# Drosophila melanogaster RpL27A – Large ribosomal subunit protein uL15 [P41092]

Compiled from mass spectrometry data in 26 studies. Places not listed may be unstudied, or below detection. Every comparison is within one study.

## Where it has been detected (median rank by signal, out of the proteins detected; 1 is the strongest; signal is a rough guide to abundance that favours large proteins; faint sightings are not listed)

- testis: #120 of 5700 (1 study)
- male accessory gland: #100 of 1500 (1 study)
- prepupa: #260 of 6900 (1 study)
- embryo: #140 of 1600 (1 study)
- larva: #250 of 5100 (2 studies, 190 to 300)
- S2 cells: #160 of 1400 (1 study)
- S2 cells (Drosophila melanogaster with Cricket paralysis virus): #170 of 1400 (1 study)
- S2R+ cells: #350 of 4200 (1 study)
- flight muscle: #340 of 2200 (1 study)
- whole body: #420 of 3100 (3 studies, 220 to 690)
- female reproductive tract: #310 of 1700 (1 study)
- head: #580 of 4600 (4 studies, 260 to 630)
- midgut: #680 of 1400 (3 studies, 430 to 900)
- preblastoderm embryo extract: #1100 of 2500 (1 study)

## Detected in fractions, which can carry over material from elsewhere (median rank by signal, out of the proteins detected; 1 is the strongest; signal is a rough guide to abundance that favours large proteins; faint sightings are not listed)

- L2-4 cells, membranes: #42 of 3900 (1 study)
- L2-4 cells, final pellet: #43 of 3300 (1 study)
- L2-4 cells, soluble nuclear extract: #76 of 3800 (1 study)
- L2-4 cells, cytoplasm: #73 of 3300 (1 study)
- embryo, nucleus: #80 of 3600 (1 study)
- embryo, nuclear matrix: #52 of 1300 (1 study)
- S2 cells, lipid droplets: #100 of 4100 (1 study)
- Kc167 cells, nucleus: #140 of 3600 (1 study)
- L2-4 cells, chromatin: #140 of 3400 (1 study)
- brain, mitochondria: #330 of 2000 (1 study)

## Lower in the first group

- dissected guts of adult male Drosophila melanogaster; P. entomophila infection (6 h) vs uninfected: 1.5× (n=5)
- dissected guts of adult female Drosophila melanogaster; P. entomophila infection (16 h) vs uninfected: 1.6× (n=5)

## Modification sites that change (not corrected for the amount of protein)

- K98 SUMOylation (diGly remnant on lysine) (P41092): ovaries of adult Drosophila melanogaster, Ni-affinity purified and K-GG enriched; 6xHis-SUMO-TR pull-down vs wild-type control pull-down: 15× higher (n=3)